CtsF Cathepsin F in Drosophila melanogaster [Q9VN93]

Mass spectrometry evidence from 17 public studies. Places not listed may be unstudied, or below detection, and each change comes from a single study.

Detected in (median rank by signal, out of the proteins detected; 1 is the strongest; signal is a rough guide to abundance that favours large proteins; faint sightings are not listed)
midgut — #290 of 1900 (2 studies, 250 to 320)
prepupa — #760 of 6900 (1 study)
embryo — #440 of 1600 (1 study)
larva — #910 of 5100 (2 studies, 880 to 940)
head — #1100 of 5300 (3 studies, 850 to 1300)
S2R+ cells — #960 of 4200 (1 study)
male accessory gland — #620 of 1500 (1 study)
flight muscle — #810 of 2200 (1 study)
S2 cells — #630 of 1400 (1 study)
S2 cells (Drosophila melanogaster with Cricket paralysis virus) — #660 of 1400 (1 study)
whole body — #1100 of 3100 (3 studies, 980 to 1100)
testis — #2000 of 5700 (1 study)

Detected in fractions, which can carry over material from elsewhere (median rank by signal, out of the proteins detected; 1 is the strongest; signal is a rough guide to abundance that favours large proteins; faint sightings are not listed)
S2 cells, lipid droplets — #510 of 4100 (1 study)

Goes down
indirect flight muscles of adult Drosophila melanogaster | salm knockdown vs wild type | 2.3× (n=2)
whole third instar Drosophila melanogaster larvae | heterozygous atg2 mutation vs mtDNA mutator alone | 1.7× (n=4)
whole third instar Drosophila melanogaster larvae | heterozygous dilp1 mutation vs mtDNA mutator alone | 1.9× (n=4)